AF4/FMR2 family member 4 (Aff4) in Mus musculus

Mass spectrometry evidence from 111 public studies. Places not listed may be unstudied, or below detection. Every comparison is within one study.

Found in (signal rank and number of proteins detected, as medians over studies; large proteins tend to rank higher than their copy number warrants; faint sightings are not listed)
fetal liver HSPCs; no. 110 of 3800 (1 study)
forearm bone; no. 920 of 6400 (1 study)
femur; no. 1000 of 6200 (1 study)
pelvis; no. 1000 of 6100 (1 study)
calvaria; no. 940 of 4600 (1 study)
E0771 cells; no. 1800 of 6000 (1 study)
hepatoma cells; no. 2400 of 8600 (1 study)
cortical neurons; no. 2300 of 7000 (2 studies, 1900 to 2600)
spinal cord stem cell cultures; no. 2200 of 4900 (1 study)
B16-F10 cells; no. 3000 of 7400 (1 study)
MIN6 cells; no. 3300 of 8300 (1 study)
colon; no. 3500 of 8800 (1 study)
microglia; no. 3100 of 6700 (4 studies, 2100 to 4800)
embryonic stem cells; no. 2900 of 5700 (11 studies, middle half 2700 to 4000)
pancreatic cancer cells; no. 3200 of 7100 (1 study)
mast cells; no. 3200 of 6600 (1 study)
forebrain excitatory neurons; no. 2900 of 4700 (1 study)
striatum; no. 4100 of 8800 (1 study)
Th2 cells; no. 3800 of 7100 (1 study)
pancreas; no. 4000 of 7900 (1 study)
neuroblastoma tumor; no. 4200 of 8200 (2 studies, 3400 to 5000)
MEF cells; no. 3300 of 5100 (1 study)
lung fibroblasts; no. 3900 of 7100 (1 study)
ML-1 cells; no. 3900 of 7000 (1 study)
round spermatids; no. 4000 of 7000 (1 study)
MH22a cells; no. 3800 of 6300 (1 study)
Hepa 1-6 cells; no. 4200 of 7800 (1 study)
Neuro-2a cells; no. 4100 of 7200 (2 studies, 4000 to 4200)
cortical neurons (Mus musculus with West Nile virus); no. 3400 of 4800 (1 study)
spermatocytes; no. 4000 of 7000 (1 study)
embryo head; no. 4200 of 7400 (1 study)
retina; no. 3900 of 6500 (4 studies, 2800 to 4600)
skin fibroblasts; no. 3600 of 5400 (1 study)
testis; no. 4800 of 9600 (2 studies, 4500 to 5100)
cancer-associated fibroblasts; no. 3700 of 5500 (1 study)
CGR8 cells; no. 3900 of 6000 (1 study)
NIH-3T3 cells; no. 4200 of 6800 (1 study)
CD8+ T cells; no. 4500 of 7700 (3 studies, 4200 to 5200)
colon epithelial cells; no. 4200 of 6800 (1 study)
kidney tubules; no. 3800 of 5600 (1 study)
IMG microglial cells; no. 4600 of 7800 (2 studies, 4500 to 4600)
spinal cord macrophages; no. 4700 of 8400 (1 study)
brain; no. 4600 of 7600 (4 studies, 1000 to 6100)
tenocytes; no. 4300 of 6200 (1 study)
blood progenitor cells; no. 5000 of 8300 (1 study)
C2C12 cells; no. 4700 of 7200 (1 study)
embryonic fibroblasts; no. 4800 of 7300 (6 studies, 3600 to 5200)
pluripotent stem cells; no. 4700 of 7000 (1 study)
hepatocytes; no. 4900 of 7700 (2 studies, 4500 to 5300)
primary neurons; no. 5400 of 9200 (1 study)
forebrain; no. 4900 of 7600 (1 study)
kidney; no. 5900 of 11000 (1 study)
hippocampus; no. 5400 of 8400 (1 study)
ovary; no. 5200 of 7900 (1 study)
podocytes; no. 5100 of 7400 (1 study)
liver; no. 6100 of 11000 (1 study)
intestine; no. 5400 of 8000 (1 study)
cerebral cortex; no. 5900 of 8600 (1 study)
glomeruli; no. 6600 of 9700 (1 study)

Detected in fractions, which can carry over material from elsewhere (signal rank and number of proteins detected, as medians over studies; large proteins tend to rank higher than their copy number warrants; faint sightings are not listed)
forebrain excitatory neurons, nucleus; no. 430 of 2100 (1 study)
embryonic stem cells, chromatin; no. 1200 of 5400 (2 studies, 380 to 2100)
embryonic stem cells, mitotic chromosomes; no. 930 of 3100 (1 study)
C2C12 cells, nucleus; no. 1600 of 5800 (1 study)
embryonic stem cells, nucleus; no. 1700 of 6700 (1 study)

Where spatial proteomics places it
nuclear chromatin; E14TG2a cells
chromatin; E14TG2a cells

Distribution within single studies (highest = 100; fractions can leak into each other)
fractions of neural stem cells: nucleus 100, whole 54, cytosol 47

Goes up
TLR9 ligand added vs none, in wild-type B cells stimulated with anti-IgM and anti-CD40, in splenic CD23+ B cells from mice, purified and stimulated in vitro: 1.3x (n=4)
Acly shRNA knockdown vs control, in mouse C3H10T1/2 cells: 1.7x (n=3)
CD3/CD28 activation for 24 h vs non-stimulated, empty vector, in primary CD4+ T cells from mice transduced with an empty vector: 1.5x (n=4)
Clpp knockout plus Lonp1 knockdown vs control, in immortalized mouse embryonic fibroblasts: quantified only in CLPP KO + LONP1 KD (n=3)
Lonp1 siRNA knockdown vs non-targeting siRNA, both in Clpp knockout cells, in immortalized mouse embryonic fibroblasts: quantified only in CLPP KO + LONP1 KD (n=3)
24 h of epiblast-like cell induction vs untreated, in mouse embryonic stem cells (E14TG2a) differentiated towards epiblast-like cells: 1.6x (n=4)
serum/LIF steady state vs 2iL ground state, in mouse E14Tg2a embryonic stem cells: quantified only in SL steady state (n=3)
2iL to serum/LIF for 3 days vs 2iL, in mouse E14Tg2a embryonic stem cells: quantified only in SL day 3 (n=3)
osmotic stress (sucrose 450 mosm/L, 24 h) vs control medium, both mock transfected, in mouse embryonic fibroblast (MEF) cells: 2.5x (n=5)
osmotic stress (sucrose 450 mosm/L, 24 h) vs control medium, both Bpgm knockdown, in mouse embryonic fibroblast (MEF) cells: 2.2x (n=5)
24 h 2D culture of primary hepatocytes vs whole liver, in primary hepatocytes isolated from liver of adult male C57BL/6NTac mice and 2D-cultured vs liver of adult male C57BL/6NTac mice: 1.6x (n=8)
Psmb7 knockout vs ROSA control knockout, both stimulated with LPS, in RAW264.7-Dox-Cas9 mouse macrophage cells with Cas9 induced by doxycycline: 1.6x (n=3)
round spermatids vs late diplotene spermatocytes, in sorted male germ cells from mouse testis: 1.6x (n=3)
zygotene vs leptotene spermatocytes, in sorted male germ cells from mouse testis: 2.4x (n=3)
IRE1 knockout vs wild type, in murine T cells: 1.5x (n=3)

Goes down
anti-CD40 (40 h) vs naive, in B cells purified from lymph nodes of adult C57BL/6 mice: 2.3x (n=3)
anti-IgM (40 h) vs naive, in B cells purified from lymph nodes of adult C57BL/6 mice: 2.3x (n=3)
anti-IgM + anti-CD40 (40 h) vs naive, in B cells purified from lymph nodes of adult C57BL/6 mice: 2.5x (n=3)
ethanol vs untreated, in wild-type cells, in mouse kidney medullary (KM) cells: quantified only in WT untreated (n=3)
IgE, IL-4 and IL-33 vs untreated, in cultured primary mouse mast cells: 1.6x (n=4)
CpG vs mock, in MutuDC dendritic cell line from mouse: 2.1x (n=3)

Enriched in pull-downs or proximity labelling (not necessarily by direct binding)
TAF3 reader-BASU pull-down vs nuclear BASU alone, in streptavidin pull-downs of nuclear lysates from mouse embryonic stem cells expressing BASU-tagged constructs: 27x (n=4)
flow-sorted mitotic chromosomes vs mitotic lysate pellet, in mitotic lysate pellet of metaphase-arrested mouse E14Tg2a embryonic stem cells: 6.5x (n=3)
MCM2-TurboID pull-down vs control, in streptavidin pull-downs of biotinylated proteins from S-phase synchronized mouse NIH3T3 cells: quantified only in MCM2 (n=2)
Biotin-pd7SK pull-down vs scrambled Biotin-scr control, in streptavidin pull-downs with biotinylated RNA oligonucleotides from lysate of mouse NSC-34 cells: quantified only in 7SK pull-down (n=3)

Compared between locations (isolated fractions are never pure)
liver vs brain, in Mus musculus: 1.4x lower (n=2)
nucleus vs whole cell input, in mouse neural stem cells: 1.8x higher (n=4)
nucleus vs cytosol, in mouse neural stem cells: 2.1x higher (n=4)

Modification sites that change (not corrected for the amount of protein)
S1052 phosphorylation (Q9ESC8): JAK2 V617F vs wild-type JAK2, both untreated, in mouse Ba/F3 pro-B cells expressing JAK2: 3.2x higher (n=4)
S1052 phosphorylation (Q9ESC8): ruxolitinib and EPO vs EPO alone, wild-type JAK2, in mouse Ba/F3 pro-B cells expressing JAK2: 2.6x higher (n=4)
S1055 phosphorylation (Q9ESC8): JAK2 V617F vs wild-type JAK2, both untreated, in mouse Ba/F3 pro-B cells expressing JAK2: 2.2x higher (n=4)
S1055 phosphorylation (Q9ESC8): day 3 vs day 1 after plating, wild-type Erk1, in mouse NIH3T3 cell clones stably expressing human Erk1: 2.2x lower (n=3)
S1055 phosphorylation (Q9ESC8): day 3 vs day 1 after plating, Erk1 R84H, in mouse NIH3T3 cell clones stably expressing human Erk1: 4.9x lower (n=3)
S1055 phosphorylation (Q9ESC8): BVD-523 vs no inhibitor, wild-type Erk1, day 3, in mouse NIH3T3 cell clones stably expressing human Erk1: 2.6x lower (n=3)
S1059 phosphorylation (Q9ESC8): JAK2 V617F vs wild-type JAK2, both untreated, in mouse Ba/F3 pro-B cells expressing JAK2: 2.1x higher (n=4)
S1059 phosphorylation (Q9ESC8): ruxolitinib and EPO vs EPO alone, wild-type JAK2, in mouse Ba/F3 pro-B cells expressing JAK2: 1.6x higher (n=4)
S175 phosphorylation (Q9ESC8): EPO vs untreated, wild-type JAK2, in mouse Ba/F3 pro-B cells expressing JAK2: 2.5x higher (n=4)
S387 phosphorylation (Q9ESC8): BVD-523 vs no inhibitor, Erk1 R84S, day 3, in mouse NIH3T3 cell clones stably expressing human Erk1: 2.5x higher (n=3)
S482 phosphorylation (Q9ESC8): long-acting glucagon analogue vs vehicle, chow diet, in liver of mice: 1.7x higher (n=4)
S485 phosphorylation (Q9ESC8): JAK2 V617F vs wild-type JAK2, both untreated, in mouse Ba/F3 pro-B cells expressing JAK2: 2.4x higher (n=4)
S486 phosphorylation (Q9ESC8): TNF vs untreated, both unstimulated, in mouse 3T3-L1 adipocytes differentiated in culture: 4.1x lower (n=4)
S489 phosphorylation (Q9ESC8): JAK2 V617F vs wild-type JAK2, both untreated, in mouse Ba/F3 pro-B cells expressing JAK2: 1.7x higher (n=4)
S544 phosphorylation (Q9ESC8): 4OHT induction of cRAF-ErT2 (2 h) vs non-induced, both with DMSO, in Erk1-knockout, Erk2-null mouse embryonic stem cells expressing analogue-sensitive Erk2 Q103A and inducible cRAF-ErT2: 1.7x lower (n=3)
S548 phosphorylation (Q9ESC8): 4OHT induction of cRAF-ErT2 (2 h) vs non-induced, both with DMSO, in Erk1-knockout, Erk2-null mouse embryonic stem cells expressing analogue-sensitive Erk2 Q103A and inducible cRAF-ErT2: 1.7x lower (n=3)
S689 phosphorylation (Q9ESC8): 450 mOsm/l medium vs 350 mOsm/l control, both at 37 °C, in quiescent primary lung fibroblasts from mice, grown to confluence in culture: 1.5x higher (n=2)
S689 phosphorylation (Q9ESC8): day 3 vs day 1 after plating, Erk1 R84H, in mouse NIH3T3 cell clones stably expressing human Erk1: 2x lower (n=3)
S698 and/or S701 phosphorylation (Q9ESC8): EPO vs untreated, wild-type JAK2, in mouse Ba/F3 pro-B cells expressing JAK2: 3.8x lower (n=4)
S698 and/or S701 phosphorylation (Q9ESC8): ruxolitinib and EPO vs EPO alone, wild-type JAK2, in mouse Ba/F3 pro-B cells expressing JAK2: 2.8x higher (n=4)
S752 and/or S756 phosphorylation (Q9ESC8): pilocarpine-induced status epilepticus vs mock treatment, both 4 h after, diazepam given to both, in hippocampus of adult male C57BL/6N mice: 2.5x lower (n=4)
S831 phosphorylation (Q9ESC8): insulin stimulation vs no insulin, both untreated, in 3T3-L1 adipocytes differentiated in culture from fibroblasts: quantified only in control insulin (n=4)
S831 phosphorylation (Q9ESC8): HBSS starvation (1 h) vs fed DMEM, in ULK1-re-expressing cells, in ULK1/ULK2 double knockout mouse embryonic fibroblasts: 37x lower (n=5)
S831 phosphorylation (Q9ESC8): 5 min of epiblast-like cell induction vs untreated, in mouse embryonic stem cells (E14TG2a) differentiated towards epiblast-like cells: 4.8x higher (n=4)
S831 phosphorylation (Q9ESC8): 30 min of epiblast-like cell induction vs untreated, in mouse embryonic stem cells (E14TG2a) differentiated towards epiblast-like cells: 6.3x higher (n=4)
S831 phosphorylation (Q9ESC8): 1 h of epiblast-like cell induction vs untreated, in mouse embryonic stem cells (E14TG2a) differentiated towards epiblast-like cells: 4.5x higher (n=4)
S831 phosphorylation (Q9ESC8): 24 h of epiblast-like cell induction vs untreated, in mouse embryonic stem cells (E14TG2a) differentiated towards epiblast-like cells: 6.4x higher (n=4)
S831 phosphorylation (Q9ESC8): 4OHT induction of cRAF-ErT2 (2 h) vs non-induced, both with DMSO, in Erk1-knockout, Erk2-null mouse embryonic stem cells expressing analogue-sensitive Erk2 Q103A and inducible cRAF-ErT2: 1.5x higher (n=3)
S831 phosphorylation (Q9ESC8): 1-NM-PP1 vs DMSO pretreatment, both with 4OHT induction, in Erk1-knockout, Erk2-null mouse embryonic stem cells expressing analogue-sensitive Erk2 Q103A and inducible cRAF-ErT2: 1.6x lower (n=3)
S831 phosphorylation (Q9ESC8): pilocarpine-induced status epilepticus vs mock treatment, both 4 h after, diazepam given to both, in hippocampus of adult male C57BL/6N mice: 1.5x higher (n=4)
S831 phosphorylation (Q9ESC8): day 3 vs day 1 after plating, Erk1 R84H, in mouse NIH3T3 cell clones stably expressing human Erk1: 5.7x lower (n=3)
S831 phosphorylation (Q9ESC8): norepinephrine (30 min) vs untreated, in isolated pancreatic islets of mice: 1.5x lower (n=3)
T669 phosphorylation (Q9ESC8): JAK2 V617F vs wild-type JAK2, both untreated, in mouse Ba/F3 pro-B cells expressing JAK2: 1.7x higher (n=4)
T829 phosphorylation (Q9ESC8): norepinephrine (30 min) vs untreated, in isolated pancreatic islets of mice: 1.3x lower (n=3)